Sulfurtransferase (TST) in Cavia porcellus

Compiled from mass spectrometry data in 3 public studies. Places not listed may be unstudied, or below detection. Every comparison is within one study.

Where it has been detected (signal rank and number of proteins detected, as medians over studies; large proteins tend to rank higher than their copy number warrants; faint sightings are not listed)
choroid | no. 1800 of 6700 (1 study)
cochlea | no. 880 of 1300 (1 study)
sclera | no. 3600 of 6100 (1 study)

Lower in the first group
aortic constriction plus isoproterenol heart failure vs sham control — left ventricle free wall of guinea pig hearts — 1.3x (n=4)